Gallus gallus SZRD1, SUZ RNA-binding domain-containing [Q5ZK25]

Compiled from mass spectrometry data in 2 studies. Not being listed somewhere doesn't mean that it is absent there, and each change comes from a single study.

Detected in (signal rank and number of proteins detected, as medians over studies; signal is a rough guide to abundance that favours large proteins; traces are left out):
DT40 cells: rank 2000 of 6100 (1 study)

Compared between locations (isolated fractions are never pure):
migrasomes (collagen) vs cell body, in Gallus gallus embryo cells: 1.6-fold lower (n=3)
migrasomes (trypsin) vs cell body, in Gallus gallus embryo cells: 1.9-fold lower (n=2)